PF3D7_1246400, Calmodulin in Plasmodium falciparum

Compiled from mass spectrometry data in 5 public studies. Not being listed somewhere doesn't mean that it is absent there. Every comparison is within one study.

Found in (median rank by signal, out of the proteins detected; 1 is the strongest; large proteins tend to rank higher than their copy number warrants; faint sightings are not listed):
  cultured cells (Plasmodium falciparum with Homo sapiens) — #84 of 2500 (1 study)
  gametocytes — #240 of 4300 (1 study)
  cultured cells — #1200 of 3800 (2 studies, 1100 to 1200)
  stage V gametocytes — #1100 of 2300 (1 study)

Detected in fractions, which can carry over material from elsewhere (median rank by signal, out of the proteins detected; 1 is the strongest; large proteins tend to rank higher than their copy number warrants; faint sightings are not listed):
  gametocytes, 25-35% sucrose fraction — #170 of 1600 (1 study)
  gametocytes, 35-45% sucrose fraction — #430 of 1700 (1 study)